**Proteome of small extracellular vesicles from proliferating mouse C2C12 myoblasts (rows 1–134 of 539)**

Small extracellular vesicles (sEVs, about 150 nm) were collected by ultracentrifugation from the medium of proliferating mouse C2C12A2 myoblasts, a strictly anchorage-dependent subclone of the C2C12 skeletal muscle line. The cells were grown in high-serum growth medium. The vesicles carry the typical exosome markers Alix, TSG101, flotillin-1 and CD9. Their protein was run on a gel, digested in slices and measured by label-free mass spectrometry.

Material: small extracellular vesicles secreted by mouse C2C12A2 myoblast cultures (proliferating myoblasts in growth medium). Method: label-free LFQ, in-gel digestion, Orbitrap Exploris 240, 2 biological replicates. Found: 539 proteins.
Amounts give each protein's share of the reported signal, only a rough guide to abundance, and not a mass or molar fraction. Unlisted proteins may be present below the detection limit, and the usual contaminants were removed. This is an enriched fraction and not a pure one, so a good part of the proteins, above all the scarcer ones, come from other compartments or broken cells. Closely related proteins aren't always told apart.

{"rank": 1, "symbol": "Fn1", "share (%)": 26, "seen in": "2/2", "annotated in": "secreted and extracellular space"}
{"rank": 2, "symbol": "Cct3", "share (%)": 8, "seen in": "2/2", "annotated in": "cytoplasm"}
{"rank": 3, "symbol": "Actc1", "share (%)": 5.7, "seen in": "2/2", "annotated in": "cytoplasm and cytoskeleton"}
{"rank": 4, "symbol": "Hspg2", "share (%)": 5, "seen in": "2/2", "annotated in": "secreted and extracellular space"}
{"rank": 5, "symbol": "Tnc", "share (%)": 4.1, "seen in": "2/2", "annotated in": "secreted and extracellular space"}
{"rank": 6, "symbol": "Actg1", "share (%)": 3.3, "seen in": "2/2", "annotated in": "cytoplasm and cytoskeleton"}
{"rank": 7, "symbol": "H4c1", "share (%)": 2.7, "seen in": "2/2", "annotated in": "nucleus and chromosome"}
{"rank": 8, "symbol": "Tuba1a/Tuba3a", "share (%)": 2.1, "seen in": "2/2", "annotated in": "cytoplasm and cytoskeleton"}
{"rank": 9, "symbol": "Hist1h2ap/Hist1h2ao/Hist1h2an/…", "share (%)": 2, "seen in": "2/2", "annotated in": "nucleus and chromosome"}
{"rank": 10, "symbol": "Tubb4b", "share (%)": 1.7, "seen in": "2/2", "annotated in": "cytoplasm and cytoskeleton"}
{"rank": 11, "symbol": "Fth1", "share (%)": 1.5, "seen in": "2/2", "annotated in": "cytoplasm and cytoplasmic vesicle"}
{"rank": 12, "symbol": "Tln1", "share (%)": 1.3, "seen in": "2/2", "annotated in": "cell projection and ruffle membrane"}
{"rank": 13, "symbol": "Nid2", "share (%)": 1, "seen in": "2/2", "annotated in": "secreted and extracellular space"}
{"rank": 14, "symbol": "Pdcd6ip", "share (%)": 0.95, "seen in": "2/2", "annotated in": "cytoplasm and cytosol"}
{"rank": 15, "symbol": "Gapdh", "share (%)": 0.91, "seen in": "2/2", "annotated in": "cytoplasm and cytosol"}
{"rank": 16, "symbol": "Hspa8", "share (%)": 0.9, "seen in": "2/2", "annotated in": "cytoplasm and melanosome"}
{"rank": 17, "symbol": "Sdcbp", "share (%)": 0.89, "seen in": "2/2", "annotated in": "cell junction and focal adhesion"}
{"rank": 18, "symbol": "Ftl1", "share (%)": 0.88, "seen in": "2/2", "annotated in": "cytoplasm and cytoplasmic vesicle"}
{"rank": 19, "symbol": "Hist1h2bp/H2bc3/H2bc7/…", "share (%)": 0.83, "seen in": "2/2", "annotated in": "nucleus and chromosome"}
{"rank": 20, "symbol": "Lrp1", "share (%)": 0.73, "seen in": "2/2", "annotated in": "cell membrane and membrane"}
{"rank": 21, "symbol": "Pgk1", "share (%)": 0.65, "seen in": "2/2", "annotated in": "cytoplasm and cytosol"}
{"rank": 22, "symbol": "Eef1a1", "share (%)": 0.64, "seen in": "2/2", "annotated in": "cytoplasm and nucleus"}
{"rank": 23, "symbol": "Tuba1c/Tuba8", "share (%)": 0.63, "seen in": "2/2", "annotated in": "cytoplasm and cytoskeleton"}
{"rank": 24, "symbol": "Rps27a/Uba52/Ubb/…", "share (%)": 0.6, "seen in": "2/2", "annotated in": "cytoplasm and nucleus"}
{"rank": 25, "symbol": "Rap1b", "share (%)": 0.59, "seen in": "2/2", "annotated in": "cell membrane and cytoplasm"}
{"rank": 26, "symbol": "Flna", "share (%)": 0.59, "seen in": "2/2", "annotated in": "cytoplasm and cell cortex"}
{"rank": 27, "symbol": "Myh9", "share (%)": 0.55, "seen in": "2/2", "annotated in": "cytoplasm and cytoskeleton"}
{"rank": 28, "symbol": "Ahcy", "share (%)": 0.53, "seen in": "2/2", "annotated in": "cytoplasm and melanosome"}
{"rank": 29, "symbol": "Tgfbi", "share (%)": 0.47, "seen in": "2/2", "annotated in": "secreted and extracellular space"}
{"rank": 30, "symbol": "Col12a1", "share (%)": 0.47, "seen in": "2/2", "annotated in": "secreted and extracellular space"}
{"rank": 31, "symbol": "H3-3a/H3c2/H3c1/…", "share (%)": 0.44, "seen in": "2/2", "annotated in": "nucleus and chromosome"}
{"rank": 32, "symbol": "Itgb1", "share (%)": 0.41, "seen in": "2/2", "annotated in": "cell membrane and cell projection"}
{"rank": 33, "symbol": "Anxa5", "share (%)": 0.39, "seen in": "2/2", "annotated in": ""}
{"rank": 34, "symbol": "Psma1", "share (%)": 0.39, "seen in": "2/2", "annotated in": "cytoplasm and nucleus"}
{"rank": 35, "symbol": "Dync1h1", "share (%)": 0.38, "seen in": "2/2", "annotated in": "cytoplasm and cytoskeleton"}
{"rank": 36, "symbol": "Psma6", "share (%)": 0.36, "seen in": "2/2", "annotated in": "cytoplasm and nucleus"}
{"rank": 37, "symbol": "Lama5", "share (%)": 0.35, "seen in": "2/2", "annotated in": "secreted and extracellular space"}
{"rank": 38, "symbol": "Ilk", "share (%)": 0.35, "seen in": "2/2", "annotated in": "cell junction and focal adhesion"}
{"rank": 39, "symbol": "Mfge8", "share (%)": 0.34, "seen in": "2/2", "annotated in": "membrane and secreted"}
{"rank": 40, "symbol": "Psmb1", "share (%)": 0.33, "seen in": "2/2", "annotated in": "cytoplasm and nucleus"}
{"rank": 41, "symbol": "Ldhb", "share (%)": 0.33, "seen in": "2/2", "annotated in": "cytoplasm and mitochondrion"}
{"rank": 42, "symbol": "Tuba4a", "share (%)": 0.32, "seen in": "2/2", "annotated in": "cytoplasm and cytoskeleton"}
{"rank": 43, "symbol": "Psmb2", "share (%)": 0.32, "seen in": "2/2", "annotated in": "cytoplasm and nucleus"}
{"rank": 44, "symbol": "Ehd1", "share (%)": 0.31, "seen in": "2/2", "annotated in": "recycling endosome membrane and early endosome membrane"}
{"rank": 45, "symbol": "Ywhaz", "share (%)": 0.3, "seen in": "2/2", "annotated in": "cytoplasm and melanosome"}
{"rank": 46, "symbol": "Psma7", "share (%)": 0.29, "seen in": "2/2", "annotated in": "cytoplasm and nucleus"}
{"rank": 47, "symbol": "Pkm", "share (%)": 0.29, "seen in": "2/2", "annotated in": "cytoplasm and nucleus"}
{"rank": 48, "symbol": "Tubb5", "share (%)": 0.29, "seen in": "2/2", "annotated in": "cytoplasm and cytoskeleton"}
{"rank": 49, "symbol": "Arf3/Arf1/Arf2", "share (%)": 0.28, "seen in": "2/2", "annotated in": "Golgi and cytoplasm"}
{"rank": 50, "symbol": "Serpinf1", "share (%)": 0.27, "seen in": "2/2", "annotated in": "secreted and melanosome"}
{"rank": 51, "symbol": "Anxa2", "share (%)": 0.27, "seen in": "2/2", "annotated in": "secreted and extracellular space"}
{"rank": 52, "symbol": "Angptl2", "share (%)": 0.27, "seen in": "2/2", "annotated in": "secreted"}
{"rank": 53, "symbol": "Thbs1", "share (%)": 0.26, "seen in": "2/2", "annotated in": "secreted and cell surface"}
{"rank": 54, "symbol": "Nid1", "share (%)": 0.25, "seen in": "2/2", "annotated in": "secreted and extracellular space"}
{"rank": 55, "symbol": "Comp", "share (%)": 0.25, "seen in": "2/2", "annotated in": "secreted and extracellular space"}
{"rank": 56, "symbol": "Col6a1", "share (%)": 0.25, "seen in": "2/2", "annotated in": "secreted and extracellular space"}
{"rank": 57, "symbol": "Col3a1", "share (%)": 0.23, "seen in": "2/2", "annotated in": "secreted and extracellular space"}
{"rank": 58, "symbol": "Eno1", "share (%)": 0.23, "seen in": "2/2", "annotated in": "cytoplasm and cell membrane"}
{"rank": 59, "symbol": "Psma2", "share (%)": 0.23, "seen in": "2/2", "annotated in": "cytoplasm and nucleus"}
{"rank": 60, "symbol": "Col1a2", "share (%)": 0.22, "seen in": "2/2", "annotated in": "secreted and extracellular space"}
{"rank": 61, "symbol": "Vcl", "share (%)": 0.22, "seen in": "2/2", "annotated in": "cell membrane and cell junction"}
{"rank": 62, "symbol": "Ldha", "share (%)": 0.22, "seen in": "2/2", "annotated in": "cytoplasm"}
{"rank": 63, "symbol": "Psma3", "share (%)": 0.22, "seen in": "2/2", "annotated in": "cytoplasm and nucleus"}
{"rank": 64, "symbol": "Hsp90ab1", "share (%)": 0.21, "seen in": "2/2", "annotated in": "cytoplasm and melanosome"}
{"rank": 65, "symbol": "Lamc1", "share (%)": 0.21, "seen in": "2/2", "annotated in": "secreted and extracellular space"}
{"rank": 66, "symbol": "Ptgfrn", "share (%)": 0.21, "seen in": "2/2", "annotated in": "endoplasmic reticulum and Golgi"}
{"rank": 67, "symbol": "Col1a1", "share (%)": 0.2, "seen in": "2/2", "annotated in": "secreted and extracellular space"}
{"rank": 68, "symbol": "Lamb1", "share (%)": 0.2, "seen in": "2/2", "annotated in": "secreted and extracellular space"}
{"rank": 69, "symbol": "Psma5", "share (%)": 0.19, "seen in": "2/2", "annotated in": "cytoplasm and nucleus"}
{"rank": 70, "symbol": "Cfl1", "share (%)": 0.18, "seen in": "2/2", "annotated in": "nucleus and cytoplasm"}
{"rank": 71, "symbol": "Vcp", "share (%)": 0.18, "seen in": "2/2", "annotated in": "cytoplasm and cytosol"}
{"rank": 72, "symbol": "Psmb3", "share (%)": 0.17, "seen in": "2/2", "annotated in": "cytoplasm and nucleus"}
{"rank": 73, "symbol": "Gpc1", "share (%)": 0.17, "seen in": "2/2", "annotated in": "cell membrane and endosome"}
{"rank": 74, "symbol": "Fv4", "share (%)": 0.17, "seen in": "1/2", "annotated in": "virion membrane and cell membrane"}
{"rank": 75, "symbol": "Urod", "share (%)": 0.16, "seen in": "2/2", "annotated in": "cytoplasm and cytosol"}
{"rank": 76, "symbol": "Igsf8", "share (%)": 0.16, "seen in": "2/2", "annotated in": "cell membrane"}
{"rank": 77, "symbol": "Rac1", "share (%)": 0.15, "seen in": "2/2", "annotated in": "cell membrane and melanosome"}
{"rank": 78, "symbol": "Blvrb", "share (%)": 0.15, "seen in": "2/2", "annotated in": "cytoplasm"}
{"rank": 79, "symbol": "Fermt3", "share (%)": 0.15, "seen in": "2/2", "annotated in": "cell projection and podosome"}
{"rank": 80, "symbol": "Aldoa", "share (%)": 0.14, "seen in": "2/2", "annotated in": "cytoplasm and myofibril"}
{"rank": 81, "symbol": "Psma4", "share (%)": 0.13, "seen in": "2/2", "annotated in": "cytoplasm and nucleus"}
{"rank": 82, "symbol": "Eef1g", "share (%)": 0.13, "seen in": "2/2", "annotated in": ""}
{"rank": 83, "symbol": "Rps16", "share (%)": 0.12, "seen in": "1/2", "annotated in": "cytoplasm and nucleus"}
{"rank": 84, "symbol": "Msn", "share (%)": 0.12, "seen in": "2/2", "annotated in": "cell membrane and cytoplasm"}
{"rank": 85, "symbol": "Aspn", "share (%)": 0.12, "seen in": "2/2", "annotated in": "secreted and extracellular space"}
{"rank": 86, "symbol": "Dennd5a", "share (%)": 0.11, "seen in": "2/2", "annotated in": "Golgi"}
{"rank": 87, "symbol": "Galk1", "share (%)": 0.11, "seen in": "2/2", "annotated in": ""}
{"rank": 88, "symbol": "Rpsa", "share (%)": 0.11, "seen in": "2/2", "annotated in": "cell membrane and cytoplasm"}
{"rank": 89, "symbol": "Thbs2", "share (%)": 0.11, "seen in": "1/2", "annotated in": ""}
{"rank": 90, "symbol": "Cltc", "share (%)": 0.11, "seen in": "2/2", "annotated in": "cytoplasmic vesicle membrane and membrane"}
{"rank": 91, "symbol": "Ran", "share (%)": 0.11, "seen in": "2/2", "annotated in": "nucleus and cytoplasm"}
{"rank": 92, "symbol": "Ifitm3", "share (%)": 0.11, "seen in": "2/2", "annotated in": "cell membrane and late endosome membrane"}
{"rank": 93, "symbol": "Rab11b/Rab11a", "share (%)": 0.11, "seen in": "2/2", "annotated in": "recycling endosome membrane and cytoplasmic vesicle"}
{"rank": 94, "symbol": "Psmd11", "share (%)": 0.1, "seen in": "2/2", "annotated in": ""}
{"rank": 95, "symbol": "Rps8", "share (%)": 0.1, "seen in": "2/2", "annotated in": "cytoplasm and membrane"}
{"rank": 96, "symbol": "Myl6", "share (%)": 0.096, "seen in": "2/2", "annotated in": ""}
{"rank": 97, "symbol": "Mapre2", "share (%)": 0.093, "seen in": "2/2", "annotated in": "cytoplasm and cytoskeleton"}
{"rank": 98, "symbol": "Hspb1", "share (%)": 0.092, "seen in": "1/2", "annotated in": "cytoplasm and nucleus"}
{"rank": 99, "symbol": "Rpl7", "share (%)": 0.089, "seen in": "1/2", "annotated in": "cytoplasm"}
{"rank": 100, "symbol": "Ehd2", "share (%)": 0.089, "seen in": "2/2", "annotated in": "cell membrane and membrane"}
{"rank": 101, "symbol": "Acly", "share (%)": 0.088, "seen in": "2/2", "annotated in": "cytoplasm and cytosol"}
{"rank": 102, "symbol": "Aco1", "share (%)": 0.088, "seen in": "2/2", "annotated in": "cytoplasm and cytosol"}
{"rank": 103, "symbol": "Uba1", "share (%)": 0.086, "seen in": "2/2", "annotated in": "cytoplasm and mitochondrion"}
{"rank": 104, "symbol": "Ppia", "share (%)": 0.085, "seen in": "2/2", "annotated in": "cytoplasm and secreted"}
{"rank": 105, "symbol": "Tagln2", "share (%)": 0.085, "seen in": "2/2", "annotated in": ""}
{"rank": 106, "symbol": "Fbln2", "share (%)": 0.084, "seen in": "2/2", "annotated in": "secreted and extracellular space"}
{"rank": 107, "symbol": "Pfn1", "share (%)": 0.083, "seen in": "2/2", "annotated in": "cytoplasm and cytoskeleton"}
{"rank": 108, "symbol": "Prdx4", "share (%)": 0.083, "seen in": "2/2", "annotated in": "cytoplasm and endoplasmic reticulum"}
{"rank": 109, "symbol": "Ugp2", "share (%)": 0.083, "seen in": "2/2", "annotated in": "cytoplasm"}
{"rank": 110, "symbol": "Slc3a2", "share (%)": 0.082, "seen in": "2/2", "annotated in": "apical cell membrane and cell membrane"}
{"rank": 111, "symbol": "Cspg4", "share (%)": 0.082, "seen in": "2/2", "annotated in": "cell membrane and apical cell membrane"}
{"rank": 112, "symbol": "Col5a2", "share (%)": 0.081, "seen in": "2/2", "annotated in": "secreted and extracellular space"}
{"rank": 113, "symbol": "C1qtnf3", "share (%)": 0.081, "seen in": "2/2", "annotated in": "secreted"}
{"rank": 114, "symbol": "Phgdh", "share (%)": 0.08, "seen in": "2/2", "annotated in": ""}
{"rank": 115, "symbol": "Eif4a1", "share (%)": 0.079, "seen in": "2/2", "annotated in": "cytoplasm and perinuclear region"}
{"rank": 116, "symbol": "Gnb1", "share (%)": 0.078, "seen in": "2/2", "annotated in": ""}
{"rank": 117, "symbol": "Rps26", "share (%)": 0.077, "seen in": "1/2", "annotated in": "cytoplasm and cytosol"}
{"rank": 118, "symbol": "Col4a2", "share (%)": 0.075, "seen in": "2/2", "annotated in": "secreted and extracellular space"}
{"rank": 119, "symbol": "Itga5", "share (%)": 0.075, "seen in": "2/2", "annotated in": "cell membrane and cell junction"}
{"rank": 120, "symbol": "Rab7a", "share (%)": 0.074, "seen in": "1/2", "annotated in": "cytoplasmic vesicle and phagosome membrane"}
{"rank": 121, "symbol": "H1-3", "share (%)": 0.072, "seen in": "2/2", "annotated in": "nucleus and chromosome"}
{"rank": 122, "symbol": "Itga7", "share (%)": 0.071, "seen in": "2/2", "annotated in": "membrane"}
{"rank": 123, "symbol": "Rpl14", "share (%)": 0.071, "seen in": "1/2", "annotated in": "cytoplasm"}
{"rank": 124, "symbol": "Ass1", "share (%)": 0.069, "seen in": "2/2", "annotated in": "cytoplasm and cytosol"}
{"rank": 125, "symbol": "Psmb5", "share (%)": 0.069, "seen in": "2/2", "annotated in": "cytoplasm and nucleus"}
{"rank": 126, "symbol": "Nme1", "share (%)": 0.069, "seen in": "2/2", "annotated in": "cytoplasm and nucleus"}
{"rank": 127, "symbol": "Actn1", "share (%)": 0.068, "seen in": "2/2", "annotated in": "cytoplasm and cytoskeleton"}
{"rank": 128, "symbol": "Clic1", "share (%)": 0.067, "seen in": "2/2", "annotated in": "nucleus and cytoplasm"}
{"rank": 129, "symbol": "Capza1", "share (%)": 0.066, "seen in": "2/2", "annotated in": "cytoplasm and cytoskeleton"}
{"rank": 130, "symbol": "Ehd4", "share (%)": 0.064, "seen in": "2/2", "annotated in": "early endosome membrane and recycling endosome membrane"}
{"rank": 131, "symbol": "Vim", "share (%)": 0.063, "seen in": "2/2", "annotated in": "cytoplasm and cytoskeleton"}
{"rank": 132, "symbol": "Rhoa/Rhoc", "share (%)": 0.063, "seen in": "2/2", "annotated in": "cell membrane and cytoplasm"}
{"rank": 133, "symbol": "Actr3", "share (%)": 0.061, "seen in": "2/2", "annotated in": "cytoplasm and cytoskeleton"}
{"rank": 134, "symbol": "Psat1", "share (%)": 0.061, "seen in": "2/2", "annotated in": ""}

Fibronectin leads the list, followed by the extracellular matrix and basement membrane proteins perlecan (Hspg2), tenascin and nidogen-2 among the more abundant proteins, with laminin alpha-5 much further down. They sit alongside the exosome biogenesis and cargo proteins Alix (Pdcd6ip), syntenin-1, lactadherin and integrin beta-1, plus histones and several proteasome subunits. Ultracentrifuged vesicle pellets also collect matrix and protein aggregates, and the growth medium contained fetal bovine serum, so part of the matrix signal may not be vesicle cargo.